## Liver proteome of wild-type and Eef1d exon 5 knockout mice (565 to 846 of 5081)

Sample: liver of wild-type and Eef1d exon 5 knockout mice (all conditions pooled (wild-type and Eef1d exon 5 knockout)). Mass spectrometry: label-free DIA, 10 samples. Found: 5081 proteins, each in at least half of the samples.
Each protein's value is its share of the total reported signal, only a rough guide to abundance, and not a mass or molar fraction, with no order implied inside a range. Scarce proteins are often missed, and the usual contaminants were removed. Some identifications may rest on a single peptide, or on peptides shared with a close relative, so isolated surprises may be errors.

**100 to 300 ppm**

| gene | description |
| --- | --- |
| Aars1 | Alanine--tRNA ligase, cytoplasmic |
| Abca7 | ATP-binding cassette sub-family A member 7 |
| Abhd11 | sn-1-specific diacylglycerol lipase ABHD11 |
| Acad10 | Acyl-CoA dehydrogenase family member 10 |
| Acad11 | Acyl-CoA dehydrogenase family member 11 |
| Acad8 | Isobutyryl-CoA dehydrogenase, mitochondrial |
| Acadsb | Short/branched chain specific acyl-CoA dehydrogenase, mitochondrial |
| Acbd5 | Acyl-CoA-binding domain-containing protein 5 |
| Acot13 | Acyl-coenzyme A thioesterase 13 |
| Acp1 | Low molecular weight phosphotyrosine protein phosphatase |
| Acsm5 | Acyl-coenzyme A synthetase ACSM5, mitochondrial |
| Actr3 | Actin-related protein 3 |
| Afg3l1 | Mitochondrial inner membrane m-AAA protease component AFG3L1 |
| Agmat | Guanidino acid hydrolase, mitochondrial |
| Agpat3 | 1-acyl-sn-glycerol-3-phosphate acyltransferase gamma |
| Ak4 | Adenylate kinase 4, mitochondrial |
| Akr1b1 | Aldo-keto reductase family 1 member B1 |
| Aldh5a1 | Succinate-semialdehyde dehydrogenase, mitochondrial |
| Aldoa | Fructose-bisphosphate aldolase A |
| Amt | Aminomethyltransferase, mitochondrial |
| Ap2m1 | AP-2 complex subunit mu |
| Apob | Apolipoprotein B-100 |
| Apoc1 | Apolipoprotein C-I |
| Arf5 | ADP-ribosylation factor 5 |
| Arf6 | ADP-ribosylation factor 6 |
| Arhgap17 | Rho GTPase-activating protein 17 |
| Arl1 | ADP-ribosylation factor-like protein 1 |
| Arpc5 | Actin-related protein 2/3 complex subunit 5 |
| Arpc5l | Actin-related protein 2/3 complex subunit 5-like protein |
| Atic | Bifunctional purine biosynthesis protein ATIC |
| Atp11c | Phospholipid-transporting ATPase 11C |
| Atp1b1 | Sodium/potassium-transporting ATPase subunit beta-1 |
| Auh | Methylglutaconyl-CoA hydratase, mitochondrial |
| B4gat1 | Beta-1,4-glucuronyltransferase 1 |
| Bcap31 | B-cell receptor-associated protein 31 |
| Bsg | Basigin |
| Ca5a | Carbonic anhydrase 5A, mitochondrial |
| Calu | Calumenin |
| Capzb | F-actin-capping protein subunit beta |
| Carhsp1 | Calcium-regulated heat stable protein 1 |
| Cbr1 | Carbonyl reductase [NADPH] 1 |
| Cbr4 | 3-oxoacyl-[acyl-carrier-protein] reductase |
| Cct2 | T-complex protein 1 subunit beta |
| Cct6a | T-complex protein 1 subunit zeta |
| Cct7 | T-complex protein 1 subunit eta |
| Cd82 | CD82 antigen |
| Ces2a | Pyrethroid hydrolase Ces2a |
| Cluh | Clustered mitochondria protein homolog |
| Clybl | Citramalyl-CoA lyase, mitochondrial |
| Cml1 |  |
| Cndp2 | Cytosolic non-specific dipeptidase |
| Cnpy2 | Protein canopy homolog 2 |
| Col1a2 | Collagen alpha-2(I) chain |
| Copb1 | Coatomer subunit beta |
| Copb2 | Coatomer subunit beta' |
| Cops2 | COP9 signalosome complex subunit 2 |
| Copz1 | Coatomer subunit zeta-1 |
| Coq7 | NADPH-dependent 3-demethoxyubiquinone 3-hydroxylase, mitochondrial |
| Coq8a | Atypical kinase COQ8A, mitochondrial |
| Coq9 | Ubiquinone biosynthesis protein COQ9, mitochondrial |
| Coro1b | Coronin-1B |
| Cox5a | Cytochrome c oxidase subunit 5A, mitochondrial |
| Cox6a1 | Cytochrome c oxidase subunit 6A1, mitochondrial |
| Cox6b1 | Cytochrome c oxidase subunit 6B1 |
| Cox7a2 | Cytochrome c oxidase subunit 7A2, mitochondrial |
| Cpox | Oxygen-dependent coproporphyrinogen-III oxidase, mitochondrial |
| Cpq | Carboxypeptidase Q |
| Creg1 | Protein CREG1 |
| Crot | Peroxisomal carnitine O-octanoyltransferase |
| Ctsz | Cathepsin Z |
| Cul2 | Cullin-2 |
| Cyp2c50 | Cytochrome P450 2C50 |
| Cyp2d11 | Cytochrome P450 2D11 |
| Cyp3a11 | Cytochrome P450 3A11 |
| Cyp8b1 | 7-alpha-hydroxycholest-4-en-3-one 12-alpha-hydroxylase |
| Dars1 | Aspartate--tRNA ligase, cytoplasmic |
| Dcxr | L-xylulose reductase |
| Ddb1 | DNA damage-binding protein 1 |
| Ddi2 | Protein DDI1 homolog 2 |
| Dek | Protein DEK |
| Dglucy | D-glutamate cyclase, mitochondrial |
| Dhrs1 | Dehydrogenase/reductase SDR family member 1 |
| Dlat | Dihydrolipoyllysine-residue acetyltransferase component of pyruvate dehydrogenase complex, mitochondrial |
| Dnaja1 | DnaJ homolog subfamily A member 1 |
| Dnajb11 | DnaJ homolog subfamily B member 11 |
| Dus1l | tRNA-dihydrouridine(16/17) synthase [NAD(P)(+)]-like |
| Ebp | 3-beta-hydroxysteroid-Delta(8),Delta(7)-isomerase |
| Eci2 | Enoyl-CoA delta isomerase 2 |
| Ehd3 | EH domain-containing protein 3 |
| Eif2s2 | Eukaryotic translation initiation factor 2 subunit 2 |
| Eif3c | Eukaryotic translation initiation factor 3 subunit C |
| Eif4g1 | Eukaryotic translation initiation factor 4 gamma 1 |
| Endog | Endonuclease G, mitochondrial |
| Eprs1 | Bifunctional glutamate/proline--tRNA ligase |
| Ero1a | ERO1-like protein alpha |
| Erp44 | Endoplasmic reticulum resident protein 44 |
| Etnppl | Ethanolamine-phosphate phospho-lyase |
| Faah | Fatty-acid amide hydrolase 1 |
| Farsb | Phenylalanine--tRNA ligase beta subunit |
| Fdps | Farnesyl pyrophosphate synthase |
| Fdx1 | Adrenodoxin, mitochondrial |
| Fga | Fibrinogen alpha chain |
| Fgg | Fibrinogen gamma chain |
| Fkbp1a | Peptidyl-prolyl cis-trans isomerase FKBP1A |
| Fkbp2 | Peptidyl-prolyl cis-trans isomerase FKBP2 |
| Flna | Filamin-A |
| Fn1 | Fibronectin |
| Galk1 | Galactokinase |
| Gatd3a |  |
| Gcat | 2-amino-3-ketobutyrate coenzyme A ligase, mitochondrial |
| Gchfr | GTP cyclohydrolase 1 feedback regulatory protein |
| Gcsh | Glycine cleavage system H protein, mitochondrial |
| Gk | Glycerol kinase |
| Gls2 | Glutaminase liver isoform, mitochondrial |
| Gnas |  |
| Gpam | Glycerol-3-phosphate acyltransferase 1, mitochondrial |
| Gpx4 | Phospholipid hydroperoxide glutathione peroxidase GPX4 |
| Gstm6 | Glutathione S-transferase Mu 6 |
| Gstt1 | Glutathione S-transferase theta-1 |
| Gstt2 | Glutathione S-transferase theta-2 |
| H1-0 | Histone H1.0 |
| Hagh | Hydroxyacylglutathione hydrolase, mitochondrial |
| Hint2 | Adenosine 5'-monophosphoramidase HINT2 |
| Hmgcs1 | Hydroxymethylglutaryl-CoA synthase, cytoplasmic |
| Hnrnpa1 | Heterogeneous nuclear ribonucleoprotein A1 |
| Hnrnpab | Heterogeneous nuclear ribonucleoprotein A/B |
| Hnrnpd | Heterogeneous nuclear ribonucleoprotein D0 |
| Hnrnpu | Heterogeneous nuclear ribonucleoprotein U |
| Hprt1 | Hypoxanthine-guanine phosphoribosyltransferase |
| Hsd17b11 | Estradiol 17-beta-dehydrogenase 11 |
| Hsd17b12 | Very-long-chain 3-oxoacyl-CoA reductase |
| Hsd3b3 | 3 beta-hydroxysteroid dehydrogenase/Delta 5-->4-isomerase type 3 |
| Hsd3b7 | 3 beta-hydroxysteroid dehydrogenase type 7 |
| Hspa4 | Heat shock 70 kDa protein 4 |
| Iigp1 | Interferon-inducible GTPase 1 |
| Impa1 | Inositol monophosphatase 1 |
| Iyd | Iodotyrosine deiodinase 1 |
| Kyat1 | Kynurenine--oxoglutarate transaminase 1 |
| L2hgdh | L-2-hydroxyglutarate dehydrogenase, mitochondrial |
| Lcp1 | Plastin-2 |
| Ldhd | Probable D-lactate dehydrogenase, mitochondrial |
| Letm1 | Mitochondrial proton/calcium exchanger protein |
| Lgals3bp | Galectin-3-binding protein |
| Lgals9 | Galectin-9 |
| Lman2 | Vesicular integral-membrane protein VIP36 |
| Lonp1 | Lon protease homolog, mitochondrial |
| Lrpprc | Leucine-rich PPR motif-containing protein, mitochondrial |
| Lyn | Tyrosine-protein kinase Lyn |
| Macroh2a1 | Core histone macro-H2A.1 |
| Mal2 | Protein MAL2 |
| Mccc1 | Methylcrotonoyl-CoA carboxylase subunit alpha, mitochondrial |
| Mccc2 | Methylcrotonoyl-CoA carboxylase beta chain, mitochondrial |
| Metap2 | Methionine aminopeptidase 2 |
| Mocs1 | Molybdenum cofactor biosynthesis protein 1 |
| Mogs | Mannosyl-oligosaccharide glucosidase |
| Mpdu1 | Mannose-P-dolichol utilization defect 1 protein |
| Mrpl22 | Large ribosomal subunit protein uL22m |
| Mrpl44 | Large ribosomal subunit protein mL44 |
| Mrps28 | Small ribosomal subunit protein bS1m |
| Mtarc2 | Mitochondrial amidoxime reducing component 2 |
| Mtdh | Protein LYRIC |
| Mug1 | Murinoglobulin-1 |
| Myl12b | Myosin regulatory light chain 12B |
| Myl6 | Myosin light polypeptide 6 |
| Myo6 | Unconventional myosin-VI |
| Naca |  |
| Nadk2 | NAD kinase 2, mitochondrial |
| NARS1 |  |
| Ndufa11 | NADH dehydrogenase [ubiquinone] 1 alpha subcomplex subunit 11 |
| Ndufa12 | NADH dehydrogenase [ubiquinone] 1 alpha subcomplex subunit 12 |
| Ndufa3 | NADH dehydrogenase [ubiquinone] 1 alpha subcomplex subunit 3 |
| Ndufa6 | NADH dehydrogenase [ubiquinone] 1 alpha subcomplex subunit 6 |
| Ndufa7 | NADH dehydrogenase [ubiquinone] 1 alpha subcomplex subunit 7 |
| Ndufb3 | NADH dehydrogenase [ubiquinone] 1 beta subcomplex subunit 3 |
| Ndufb9 | NADH dehydrogenase [ubiquinone] 1 beta subcomplex subunit 9 |
| Ndufs4 | NADH dehydrogenase [ubiquinone] iron-sulfur protein 4, mitochondrial |
| Ndufv2 | NADH dehydrogenase [ubiquinone] flavoprotein 2, mitochondrial |
| Nipsnap3b | Protein NipSnap homolog 3B |
| Nit1 | Deaminated glutathione amidase |
| Nme2 | Nucleoside diphosphate kinase B |
| Npm1 | Nucleophosmin |
| Odr4 | Protein odr-4 homolog |
| Ogdh | 2-oxoglutarate dehydrogenase complex component E1 |
| Oplah | 5-oxoprolinase |
| Oxsm | 3-oxoacyl-[acyl-carrier-protein] synthase, mitochondrial |
| Paics | Bifunctional phosphoribosylaminoimidazole carboxylase/phosphoribosylaminoimidazole succinocarboxamide synthetase |
| Papss2 | Bifunctional 3'-phosphoadenosine 5'-phosphosulfate synthase 2 |
| Pcbd2 | Pterin-4-alpha-carbinolamine dehydratase 2 |
| Pcbp2 | Poly(rC)-binding protein 2 |
| Pccb | Propionyl-CoA carboxylase beta chain, mitochondrial |
| Pdhb | Pyruvate dehydrogenase E1 component subunit beta, mitochondrial |
| Pdia5 | Protein disulfide-isomerase A5 |
| Pdlim1 | PDZ and LIM domain protein 1 |
| Pdxk | Pyridoxal kinase |
| Pdzk1 | Na(+)/H(+) exchange regulatory cofactor NHE-RF3 |
| Pgrmc2 | Membrane-associated progesterone receptor component 2 |
| Pmpcb | Mitochondrial-processing peptidase subunit beta |
| Ppa2 | Inorganic pyrophosphatase 2, mitochondrial |
| Ppid | Peptidyl-prolyl cis-trans isomerase D |
| Ppp2r1a | Serine/threonine-protein phosphatase 2A 65 kDa regulatory subunit A alpha isoform |
| Prkcsh | Glucosidase 2 subunit beta |
| Prxl2b | Prostamide/prostaglandin F synthase |
| Psma3 | Proteasome subunit alpha type-3 |
| Psma7 | Proteasome subunit alpha type-7 |
| Psmb5 | Proteasome subunit beta type-5 |
| Psmb6 | Proteasome subunit beta type-6 |
| Psmb7 | Proteasome subunit beta type-7 |
| Psmc3 | 26S proteasome regulatory subunit 6A |
| Psmc4 | 26S proteasome regulatory subunit 6B |
| Psmd14 | 26S proteasome non-ATPase regulatory subunit 14 |
| Psmd2 | 26S proteasome non-ATPase regulatory subunit 2 |
| Ptbp1 | Polypyrimidine tract-binding protein 1 |
| Pzp | Pregnancy zone protein |
| Qprt | Nicotinate-nucleotide pyrophosphorylase [carboxylating] |
| Rab14 | Ras-related protein Rab-14 |
| Ran | GTP-binding nuclear protein Ran |
| Rap1a | Ras-related protein Rap-1A |
| Rbp4 | Retinol-binding protein 4 |
| Rdh16 | Retinol dehydrogenase 16 |
| Rpl15 | Large ribosomal subunit protein eL15 |
| Rpl18a | Large ribosomal subunit protein eL20 |
| Rps23 | Small ribosomal subunit protein uS12 |
| Rps24 | Small ribosomal subunit protein eS24 |
| Rps5 | Small ribosomal subunit protein uS7 |
| Rps9 | Small ribosomal subunit protein uS4 |
| Rtcb | RNA-splicing ligase RtcB homolog |
| Sacm1l | Phosphatidylinositol-3-phosphatase SAC1 |
| Samm50 | Sorting and assembly machinery component 50 homolog |
| Scarb1 | Scavenger receptor class B member 1 |
| Sec22b | Vesicle-trafficking protein SEC22b |
| Sec61a1 | Protein transport protein Sec61 subunit alpha isoform 1 |
| Sfxn1 | Sideroflexin-1 |
| Sirt2 | NAD-dependent protein deacetylase sirtuin-2 |
| Slc22a18 |  |
| Slc25a20 | Mitochondrial carnitine/acylcarnitine carrier protein |
| Slc27a5 | Long-chain fatty acid transport protein 5 |
| Slc38a3 | Sodium-coupled neutral amino acid transporter 3 |
| Snap47 | Synaptosomal-associated protein 47 |
| Snrpd3 | Small nuclear ribonucleoprotein Sm D3 |
| Snx1 | Sorting nexin-1 |
| Sptan1 | Spectrin alpha chain, non-erythrocytic 1 |
| Sqor | Sulfide:quinone oxidoreductase, mitochondrial |
| Srm | Spermidine synthase |
| Srsf1 | Serine/arginine-rich splicing factor 1 |
| Ssr1 | Translocon-associated protein subunit alpha |
| St13 | Hsc70-interacting protein |
| Steap3 | Metalloreductase STEAP3 |
| Taldo1 | Transaldolase |
| Tcp1 | T-complex protein 1 subunit alpha |
| Tdo2 | Tryptophan 2,3-dioxygenase |
| Tgm2 | Protein-glutamine gamma-glutamyltransferase 2 |
| Thnsl2 | Threonine synthase-like 2 |
| Thrsp | Thyroid hormone-inducible hepatic protein |
| Tln2 | Talin-2 |
| Tm9sf1 | Transmembrane 9 superfamily member 1 |
| Tm9sf4 | Transmembrane 9 superfamily member 4 |
| Tpm1 | Tropomyosin alpha-1 chain |
| Tpm4 | Tropomyosin alpha-4 chain |
| Trabd | TraB domain-containing protein |
| Tsfm | Elongation factor Ts, mitochondrial |
| Ttc39c | Tetratricopeptide repeat protein 39C |
| Tubb2a | Tubulin beta-2A chain |
| Tubb4b | Tubulin beta-4B chain |
| Tubb5 | Tubulin beta-5 chain |
| Twf1 | Twinfilin-1 |
| Txndc12 | Thioredoxin domain-containing protein 12 |
| Txndc5 | Thioredoxin domain-containing protein 5 |
| Txnrd1 | Thioredoxin reductase 1, cytoplasmic |
| Ube2n | Ubiquitin-conjugating enzyme E2 N |
| Ufm1 | Ubiquitin-fold modifier 1 |
| Ugt3a2 | UDP-glucuronosyltransferase 3A2 |
| Uqcrh | Cytochrome b-c1 complex subunit 6, mitochondrial |
| Usp5 | Ubiquitin carboxyl-terminal hydrolase 5 |
| Vapb | Vesicle-associated membrane protein-associated protein B |
| Vdac3 | Non-selective voltage-gated ion channel VDAC3 |
| Vim | Vimentin |
| Vps26a | Vacuolar protein sorting-associated protein 26A |
| Vps35 | Vacuolar protein sorting-associated protein 35 |
| Vwa8 | von Willebrand factor A domain-containing protein 8 |
| Wdr1 | WD repeat-containing protein 1 |
| Xylb | Xylulose kinase |
| Ywhab | 14-3-3 protein beta/alpha |